## PRA1 family protein (LOC100801690), Glycine max

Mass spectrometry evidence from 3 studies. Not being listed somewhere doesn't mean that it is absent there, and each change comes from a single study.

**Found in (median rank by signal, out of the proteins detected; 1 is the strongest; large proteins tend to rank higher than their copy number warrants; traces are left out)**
  root [no. 1700 of 5500 (1 study)]
  radicle [no. 2000 of 3100 (1 study)]
  leaf [no. 3100 of 7200 (1 study)]

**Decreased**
  flooding (2 days) vs non-flooded, in wild type [roots including hypocotyl of 4-day-old soybean seedlings, cultivar Enrei]: 1.7-fold (n=3)